S-adenosyl-L-methionine-dependent methyltransferase (NCU04909) in Neurospora crassa

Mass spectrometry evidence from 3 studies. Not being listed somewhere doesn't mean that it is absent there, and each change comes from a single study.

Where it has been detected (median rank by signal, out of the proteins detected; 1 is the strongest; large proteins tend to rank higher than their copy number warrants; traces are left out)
  mycelium; rank 1100 of 3600 (1 study)
  cultured cells; rank 1800 of 3200 (2 studies, 1400 to 2200)
  conidia; rank 2000 of 3600 (1 study)